USP5, Ubiquitin carboxyl-terminal hydrolase, Equus caballus

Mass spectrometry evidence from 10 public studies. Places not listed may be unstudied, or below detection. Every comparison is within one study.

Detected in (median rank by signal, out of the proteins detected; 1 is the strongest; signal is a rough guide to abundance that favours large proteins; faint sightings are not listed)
- synovial fluid — no. 150 of 670 (1 study)
- uterine fluid — no. 120 of 360 (1 study)
- right ventricle — no. 570 of 4600 (1 study)
- myofibroblasts — no. 520 of 3200 (1 study)
- right atrium — no. 810 of 3900 (2 studies, 500 to 1100)
- left atrium — no. 780 of 3100 (3 studies, 610 to 1100)
- left ventricle — no. 980 of 3600 (2 studies, 580 to 1400)
- endometrium — no. 780 of 2000 (1 study)
- deep digital flexor tendon — no. 1200 of 3900 (1 study)
- dental pulp — no. 580 of 880 (1 study)
- superficial digital flexor tendon — no. 1400 of 4600 (1 study)
- common digital extensor tendon — no. 1300 of 3800 (1 study)
- articular cartilage — no. 1600 of 3000 (1 study)